## Phospholipid species in human MDA-MB-231 breast cancer cells after 3 µM iron(III)-salophene complex 2

MDA-MB-231 triple-negative breast cancer cells were exposed for 2 h to 3 µM of iron(III)-salophene complex 2, a structural variant of the parent chlorido[N,N'-disalicylidene-1,2-phenylenediamine]iron(III) complex, or to DMSO vehicle. PC and PE molecular species were then quantified by targeted UPLC-MS/MS. These complexes act as redox catalysts that promote lipid peroxidation and ferroptosis.

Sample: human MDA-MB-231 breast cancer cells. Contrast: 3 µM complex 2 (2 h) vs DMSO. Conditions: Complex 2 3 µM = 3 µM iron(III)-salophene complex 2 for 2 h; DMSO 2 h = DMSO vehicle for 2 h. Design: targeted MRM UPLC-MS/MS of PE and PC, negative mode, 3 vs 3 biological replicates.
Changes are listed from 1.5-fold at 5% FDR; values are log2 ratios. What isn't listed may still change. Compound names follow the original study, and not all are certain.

Of 77 compounds tested, 2 were higher and 8 lower in “Complex 2 3 µM” than in “DMSO 2 h”.

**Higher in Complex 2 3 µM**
PE 16:0_18:0: +0.7, 3/3 agree; PE 16:0/16:0: +0.7, 3/3 agree.

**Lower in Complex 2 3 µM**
PC 18:1_20:5: -1.1, 3/3 agree; PC 16:0_22:6: -1.0, 3/3 agree; PC 18:1_22:6: -1.0, 3/3 agree; PC 18:0_22:6: -0.8, 3/3 agree; PE 16:0_20:4: -0.6, 3/3 agree; PC 18:1_20:4: -0.6, 3/3 agree; PC 18:2_22:5: -0.6, 3/3 agree; PE 18:1_20:5: -0.6, 3/3 agree.

Polyunsaturated PC and PE species, particularly those with 22:6, 20:5 and 20:4 chains, decrease, whereas the saturated species PE 16:0_18:0 and PE 16:0/16:0 increase. The pattern fits a selective oxidative loss of the most unsaturated phospholipids. Values are proportions within each phospholipid class, so these are relative shifts in composition, not necessarily changes in absolute amount.